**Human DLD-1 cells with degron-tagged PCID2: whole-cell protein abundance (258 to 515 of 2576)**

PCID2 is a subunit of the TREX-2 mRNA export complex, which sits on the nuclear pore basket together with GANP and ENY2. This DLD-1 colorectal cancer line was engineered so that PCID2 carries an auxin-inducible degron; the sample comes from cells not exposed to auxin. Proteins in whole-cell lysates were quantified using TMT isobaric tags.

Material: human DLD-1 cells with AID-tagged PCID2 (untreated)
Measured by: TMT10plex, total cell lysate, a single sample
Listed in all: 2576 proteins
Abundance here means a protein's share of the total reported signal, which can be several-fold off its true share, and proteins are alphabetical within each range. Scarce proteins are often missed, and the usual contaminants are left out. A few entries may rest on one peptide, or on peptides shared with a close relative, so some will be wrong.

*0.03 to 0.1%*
ATP-binding cassette sub-family E member 1 (ABCE1) [P61221]
3-ketoacyl-CoA thiolase, peroxisomal (ACAA1) [P09110]
3-ketoacyl-CoA thiolase, mitochondrial (ACAA2) [P42765]
Acetyl-CoA acetyltransferase, mitochondrial (ACAT1) [P24752]
Apoptotic chromatin condensation inducer in the nucleus (ACIN1) [Q9UKV3]
Aconitate hydratase, mitochondrial (ACO2) [Q99798]
Actin, cytoplasmic 1 (ACTB) [P60709]
Actin-related protein 2 (ACTR2) [P61160]
Actin-related protein 3 (ACTR3) [P61158]
Double-stranded RNA-specific adenosine deaminase (ADAR) [P55265]
Activator of 90 kDa heat shock protein ATPase homolog 1 (AHSA1) [O95433]
Delta-1-pyrroline-5-carboxylate synthase (ALDH18A1) [P54886]
Alpha-aminoadipic semialdehyde dehydrogenase (ALDH7A1) [P49419]
Acidic leucine-rich nuclear phosphoprotein 32 family member A (ANP32A) [P39687]
DNA repair nuclease/redox regulator APEX1 (APEX1) [P27695]
Apoptosis inhibitor 5 (API5) [Q9BZZ5]
Actin-related protein 2/3 complex subunit 1B (ARPC1B) [O15143]
Actin-related protein 2/3 complex subunit 2 (ARPC2) [O15144]
Actin-related protein 2/3 complex subunit 3 (ARPC3) [O15145]
Asparagine synthetase [glutamine-hydrolyzing] (ASNS) [P08243]
Sodium/potassium-transporting ATPase subunit alpha-1 (ATP1A1) [P05023]
V-type proton ATPase catalytic subunit A (ATP6V1A) [P38606]
Basigin (BSG) [P35613]
Mitotic checkpoint protein BUB3 (BUB3) [O43684]
Complement component 1 Q subcomponent-binding protein, mitochondrial (C1QBP) [Q07021]
Calumenin (CALU) [O43852]
Calpain-1 catalytic subunit (CAPN1) [P07384]
Caprin-1 (CAPRIN1) [Q14444]
F-actin-capping protein subunit alpha-1 (CAPZA1) [P52907]
Chromobox protein homolog 5 (CBX5) [P45973]
Cell cycle and apoptosis regulator protein 2 (CCAR2) [Q8N163]
Cell division control protein 42 homolog (CDC42) [P60953]
Cadherin-1 (CDH1) [P12830]
CCHC-type zinc finger nucleic acid binding protein (CNBP) [P62633]
Cytosolic non-specific dipeptidase (CNDP2) [Q96KP4]
Calponin-2 (CNN2) [Q99439]
Coatomer subunit alpha (COPA) [P53621]
Coatomer subunit beta (COPB1) [P53618]
Coatomer subunit beta' (COPB2) [P35606]
Coronin-1A (CORO1A) [P31146]
Cold shock domain-containing protein E1 (CSDE1) [O75534]
Catenin beta-1 (CTNNB1) [P35222]
Catenin delta-1 (CTNND1) [O60716]
Aspartate--tRNA ligase, cytoplasmic (DARS1) [P14868]
DAZ-associated protein 1 (DAZAP1) [Q96EP5]
DNA damage-binding protein 1 (DDB1) [Q16531]
Dolichyl-diphosphooligosaccharide--protein glycosyltransferase 48 kDa subunit (DDOST) [P39656]
Nucleolar RNA helicase 2 (DDX21) [Q9NR30]
Spliceosome RNA helicase DDX39B (DDX39B) [Q13838]
ATP-dependent RNA helicase DDX3X (DDX3X) [O00571]
Probable ATP-dependent RNA helicase DDX46 (DDX46) [Q7L014]
Protein DEK (DEK) [P35659]
Dihydrolipoyl dehydrogenase, mitochondrial (DLD) [P09622]
DnaJ homolog subfamily A member 2 (DNAJA2) [O60884]
Endothelial differentiation-related factor 1 (EDF1) [O60869]
Early endosome antigen 1 (EEA1) [Q15075]
Elongation factor 1-beta (EEF1B2) [P24534]
116 kDa U5 small nuclear ribonucleoprotein component (EFTUD2) [Q15029]
Eukaryotic translation initiation factor 2A (EIF2A) [Q9BY44]
Interferon-induced, double-stranded RNA-activated protein kinase (EIF2AK2) [P19525]
Eukaryotic translation initiation factor 2 subunit 2 (EIF2S2) [P20042]
Eukaryotic translation initiation factor 3 subunit B (EIF3B) [P55884]
Eukaryotic translation initiation factor 3 subunit C (EIF3C) [Q99613]
Eukaryotic initiation factor 4A-III (EIF4A3) [P38919]
Eukaryotic translation initiation factor 4B (EIF4B) [P23588]
Eukaryotic translation initiation factor 4 gamma 1 (EIF4G1) [Q04637]
Eukaryotic translation initiation factor 4 gamma 2 (EIF4G2) [P78344]
Eukaryotic translation initiation factor 4H (EIF4H) [Q15056]
Eukaryotic translation initiation factor 5B (EIF5B) [O60841]
Eukaryotic translation initiation factor 6 (EIF6) [P56537]
Epithelial cell adhesion molecule (EPCAM) [P16422]
Epidermal growth factor receptor kinase substrate 8-like protein 2 (EPS8L2) [Q9H6S3]
Extended synaptotagmin-1 (ESYT1) [Q9BSJ8]
Electron transfer flavoprotein subunit alpha, mitochondrial (ETFA) [P13804]
Electron transfer flavoprotein subunit beta (ETFB) [P38117]
Fatty acid-binding protein 5 (FABP5) [Q01469]
Phenylalanine--tRNA ligase beta subunit (FARSB) [Q9NSD9]
rRNA 2'-O-methyltransferase fibrillarin (FBL) [P22087]
Fumarate hydratase, mitochondrial (FH) [P07954]
Peptidyl-prolyl cis-trans isomerase FKBP3 (FKBP3) [Q00688]
Peptidyl-prolyl cis-trans isomerase FKBP4 (FKBP4) [Q02790]
Far upstream element-binding protein 1 (FUBP1) [Q96AE4]
Far upstream element-binding protein 3 (FUBP3) [Q96I24]
RNA-binding protein FUS (FUS) [P35637]
Rab GDP dissociation inhibitor beta (GDI2) [P50395]
Glutamine--fructose-6-phosphate aminotransferase [isomerizing] 1 (GFPT1) [Q06210]
Guanine nucleotide-binding protein G(I)/G(S)/G(T) subunit beta-1 (GNB1) [P62873]
Guanine nucleotide-binding protein-like 3 (GNL3) [Q9BVP2]
Aspartate aminotransferase, mitochondrial (GOT2) [P00505]
Histone H2A.Z (H2AZ1) [P0C0S5]
Hydroxyacyl-coenzyme A dehydrogenase, mitochondrial (HADH) [Q16836]
Trifunctional enzyme subunit alpha, mitochondrial (HADHA) [P40939]
Hepatoma-derived growth factor (HDGF) [P51858]
Vigilin (HDLBP) [Q00341]
High mobility group protein B2 (HMGB2) [P26583]
Heterogeneous nuclear ribonucleoprotein D-like (HNRNPDL) [O14979]
Heterogeneous nuclear ribonucleoprotein F (HNRNPF) [P52597]
Heterogeneous nuclear ribonucleoprotein H3 (HNRNPH3) [P31942]
Heterogeneous nuclear ribonucleoprotein U-like protein 2 (HNRNPUL2) [Q1KMD3]
Peroxisomal multifunctional enzyme type 2 (HSD17B4) [P51659]
E3 ubiquitin-protein ligase HUWE1 (HUWE1) [Q7Z6Z7]
Cation-independent mannose-6-phosphate receptor (IGF2R) [P11717]
Interleukin enhancer-binding factor 2 (ILF2) [Q12905]
Importin-7 (IPO7) [O95373]
Integrin beta-1 (ITGB1) [P05556]
Integrin beta-4 (ITGB4) [P16144]
Kinesin-1 heavy chain (KIF5B) [P33176]
Importin subunit alpha-1 (KPNA2) [P52292]
Kinectin (KTN1) [Q86UP2]
Cytosol aminopeptidase (LAP3) [P28838]
LIM and SH3 domain protein 1 (LASP1) [Q14847]
LIM domain and actin-binding protein 1 (LIMA1) [Q9UHB6]
Protein ERGIC-53 (LMAN1) [P49257]
Leucine-rich repeat-containing protein 59 (LRRC59) [Q96AG4]
Microtubule-associated protein RP/EB family member 1 (MAPRE1) [Q15691]
Methionine--tRNA ligase, cytoplasmic (MARS1) [P56192]
DNA replication licensing factor MCM2 (MCM2) [P49736]
DNA replication licensing factor MCM3 (MCM3) [P25205]
DNA replication licensing factor MCM4 (MCM4) [P33991]
DNA replication licensing factor MCM5 (MCM5) [P33992]
DNA replication licensing factor MCM6 (MCM6) [Q14566]
Mitotic interactor and substrate of PLK1 (MISP) [Q8IVT2]
Myosin regulatory light chain 12B (MYL12B) [O14950]
Unconventional myosin-Ib (MYO1B) [O43795]
Unconventional myosin-Ic (MYO1C) [O00159]
Unconventional myosin-VI (MYO6) [Q9UM54]
Nascent polypeptide-associated complex subunit alpha, muscle-specific form (NACA) [ENSG00000196531]
Nucleosome assembly protein 1-like 1 (NAP1L1) [P55209]
Nucleosome assembly protein 1-like 4 (NAP1L4) [Q99733]
Asparagine--tRNA ligase, cytoplasmic (NARS1) [O43776]
Na(+)/H(+) exchange regulatory cofactor NHE-RF1 (NHERF1) [O14745]
Nucleolar and coiled-body phosphoprotein 1 (NOLC1) [Q14978]
Nucleolar protein 56 (NOP56) [O00567]
RNA cytosine C(5)-methyltransferase NSUN2 (NSUN2) [Q08J23]
Cleavage and polyadenylation specificity factor subunit 5 (NUDT21) [O43809]
Nuclear mitotic apparatus protein 1 (NUMA1) [Q14980]
Nuclear pore complex protein Nup93 (NUP93) [Q8N1F7]
Polyadenylate-binding protein 4 (PABPC4) [Q13310]
Poly(rC)-binding protein 2 (PCBP2) [Q15366]
Programmed cell death 6-interacting protein (PDCD6IP) [Q8WUM4]
PDZ and LIM domain protein 1 (PDLIM1) [O00151]
PDZ and LIM domain protein 5 (PDLIM5) [Q96HC4]
Polyribonucleotide nucleotidyltransferase 1, mitochondrial (PNPT1) [Q8TCS8]
Peptidyl-prolyl cis-trans isomerase D (PPID) [Q08752]
Peptidyl-prolyl cis-trans isomerase F, mitochondrial (PPIF) [P30405]
Serine/threonine-protein phosphatase 2A 65 kDa regulatory subunit A alpha isoform (PPP2R1A) [P30153]
Protein arginine N-methyltransferase 1 (PRMT1) [Q99873]
Pre-mRNA-processing factor 19 (PRPF19) [Q9UMS4]
Pre-mRNA-processing factor 40 homolog A (PRPF40A) [O75400]
Pre-mRNA-processing-splicing factor 8 (PRPF8) [Q6P2Q9]
Proteasome subunit alpha type-1 (PSMA1) [P25786]
Proteasome subunit alpha type-2 (PSMA2) [P25787]
Proteasome subunit alpha type-3 (PSMA3) [P25788]
Proteasome subunit alpha type-4 (PSMA4) [P25789]
Proteasome subunit alpha type-5 (PSMA5) [P28066]
Proteasome subunit alpha type-6 (PSMA6) [P60900]
Proteasome subunit alpha type-7 (PSMA7) [O14818]
26S proteasome regulatory subunit 4 (PSMC1) [P62191]
26S proteasome regulatory subunit 7 (PSMC2) [P35998]
26S proteasome regulatory subunit 6A (PSMC3) [P17980]
26S proteasome regulatory subunit 6B (PSMC4) [P43686]
26S proteasome regulatory subunit 8 (PSMC5) [P62195]
26S proteasome regulatory subunit 10B (PSMC6) [P62333]
26S proteasome non-ATPase regulatory subunit 1 (PSMD1) [Q99460]
26S proteasome non-ATPase regulatory subunit 2 (PSMD2) [Q13200]
26S proteasome non-ATPase regulatory subunit 3 (PSMD3) [O43242]
26S proteasome non-ATPase regulatory subunit 7 (PSMD7) [P51665]
Poly(U)-binding-splicing factor PUF60 (PUF60) [Q9UHX1]
Glutamine--tRNA ligase (QARS1) [P47897]
Ras-related protein Rab-7a (RAB7A) [P51149]
RNA-binding protein Raly (RALY) [Q9UKM9]
Ran-specific GTPase-activating protein (RANBP1) [P43487]
E3 SUMO-protein ligase RanBP2 (RANBP2) [P49792]
Ran GTPase-activating protein 1 (RANGAP1) [P46060]
RNA-binding protein 14 (RBM14) [Q96PK6]
RNA-binding protein 25 (RBM25) [P49756]
Protein RCC2 (RCC2) [Q9P258]
Reticulocalbin-1 (RCN1) [Q15293]
Rho-associated protein kinase 2 (ROCK2) [O75116]
Replication protein A 70 kDa DNA-binding subunit (RPA1) [P27694]
Large ribosomal subunit protein eL14 (RPL14) [P50914]
Large ribosomal subunit protein eL21 (RPL21) [P46778]
Large ribosomal subunit protein uL15 (RPL27A) [P46776]
Large ribosomal subunit protein eL29 (RPL29) [P47914]
Large ribosomal subunit protein eL31 (RPL31) [P62899]
Large ribosomal subunit protein eL33 (RPL35A) [P18077]
Large ribosomal subunit protein eL43 (RPL37A) [P61513]
Large ribosomal subunit protein uL6 (RPL9) [P32969]
Large ribosomal subunit protein P1 (RPLP1) [P05386]
Large ribosomal subunit protein P2 (RPLP2) [P05387]
Small ribosomal subunit protein eS10 (RPS10) [P46783]
Small ribosomal subunit protein uS11 (RPS14) [P62263]
Small ribosomal subunit protein eS17 (RPS17) [P08708]
Small ribosomal subunit protein uS10 (RPS20) [P60866]
Small ribosomal subunit protein eS21 (RPS21) [P63220]
Small ribosomal subunit protein uS12 (RPS23) [P62266]
Small ribosomal subunit protein eS26 (RPS26) [P62854]
Ubiquitin-ribosomal protein eS31 fusion protein (RPS27A) [P62979]
Small ribosomal subunit protein eS28 (RPS28) [P62857]
Ribosomal L1 domain-containing protein 1 (RSL1D1) [O76021]
RNA-splicing ligase RtcB homolog (RTCB) [Q9Y3I0]
RNA transcription, translation and transport factor protein (RTRAF) [Q9Y224]
RuvB-like 1 (RUVBL1) [Q9Y265]
Septin-2 (SEPTIN2) [Q15019]
Septin-7 (SEPTIN7) [Q16181]
Serpin H1 (SERPINH1) [P50454]
Splicing factor 3A subunit 1 (SF3A1) [Q15459]
Splicing factor 3B subunit 1 (SF3B1) [O75533]
Splicing factor 3B subunit 2 (SF3B2) [Q13435]
Splicing factor 3B subunit 3 (SF3B3) [Q15393]
Sphingosine-1-phosphate lyase 1 (SGPL1) [O95470]
Neutral amino acid transporter B(0) (SLC1A5) [Q15758]
SWI/SNF-related matrix-associated actin-dependent regulator of chromatin subfamily A member 5 (SMARCA5) [O60264]
Structural maintenance of chromosomes protein 1A (SMC1A) [Q14683]
Structural maintenance of chromosomes protein 2 (SMC2) [O95347]
Structural maintenance of chromosomes protein 3 (SMC3) [Q9UQE7]
Structural maintenance of chromosomes protein 4 (SMC4) [Q9NTJ3]
Structural maintenance of chromosomes flexible hinge domain-containing protein 1 (SMCHD1) [A6NHR9]
Small nuclear ribonucleoprotein Sm D2 (SNRPD2) [P62316]
NHP2-like protein 1 (SNU13) [P55769]
Superoxide dismutase [Cu-Zn] (SOD1) [P00441]
Signal recognition particle 9 kDa protein (SRP9) [P49458]
Serine/arginine repetitive matrix protein 2 (SRRM2) [Q9UQ35]
Serrate RNA effector molecule homolog (SRRT) [Q9BXP5]
Serine/arginine-rich splicing factor 6 (SRSF6) [Q13247]
Serine/arginine-rich splicing factor 7 (SRSF7) [Q16629]
Lupus La protein (SSB) [P05455]
Single-stranded DNA-binding protein, mitochondrial (SSBP1) [Q04837]
Signal transducer and activator of transcription 1-alpha/beta (STAT1) [P42224]
Serine-threonine kinase receptor-associated protein (STRAP) [Q9Y3F4]
Activated RNA polymerase II transcriptional coactivator p15 (SUB1) [P53999]
Heterogeneous nuclear ribonucleoprotein Q (SYNCRIP) [O60506]
TAR DNA-binding protein 43 (TARDBP) [Q13148]
Treacle protein (TCOF1) [Q13428]
Thyroid hormone receptor-associated protein 3 (THRAP3) [Q9Y2W1]
Tight junction protein 2 (TJP2) [Q9UDY2]
c("Lamina-associated polypeptide 2, isoforms beta/gamma (TMPO) [ENSG00000120802]
Transportin-1 (TNPO1) [Q92973]
DNA topoisomerase 1 (TOP1) [P11387]
DNA topoisomerase 2-alpha (TOP2A) [P11388]
Tripeptidyl-peptidase 2 (TPP2) [P29144]
Nucleoprotein TPR (TPR) [P12270]
Translationally-controlled tumor protein (TPT1) [P13693]
Transformer-2 protein homolog beta (TRA2B) [P62995]
Tubulin beta-4B chain (TUBB4B) [P68371]
Thioredoxin (TXN) [P10599]
Thioredoxin-like protein 1 (TXNL1) [O43396]
Splicing factor U2AF 65 kDa subunit (U2AF2) [P26368]
E3 ubiquitin-protein ligase UBR4 (UBR4) [Q5T4S7]
Regulator of nonsense transcripts 1 (UPF1) [Q92900]
General vesicular transport factor p115 (USO1) [O60763]
Ubiquitin carboxyl-terminal hydrolase 14 (USP14) [P54578]
Ubiquitin carboxyl-terminal hydrolase 5 (USP5) [P45974]
Vesicle-associated membrane protein-associated protein A (VAPA) [Q9P0L0]
Vesicle-associated membrane protein-associated protein B/C (VAPB) [O95292]
Non-selective voltage-gated ion channel VDAC3 (VDAC3) [Q9Y277]
Tryptophan--tRNA ligase, cytoplasmic (WARS1) [P23381]
5'-3' exoribonuclease 2 (XRN2) [Q9H0D6]